Macaca mulatta SLC39A10 (Solute carrier family 39 member 10)

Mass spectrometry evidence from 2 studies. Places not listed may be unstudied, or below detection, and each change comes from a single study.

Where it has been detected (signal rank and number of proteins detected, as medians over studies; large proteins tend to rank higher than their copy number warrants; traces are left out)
cerebrospinal fluid — no. 500 of 750 (1 study)
skin of back — no. 1900 of 5300 (1 study)
frontal pole — no. 2900 of 6000 (1 study)
superior temporal gyrus — no. 2900 of 6000 (1 study)
hippocampus — no. 3000 of 5800 (1 study)
hypothalamus — no. 3300 of 6100 (1 study)
supramarginal gyrus — no. 3400 of 6200 (1 study)
adrenal gland — no. 4300 of 7100 (1 study)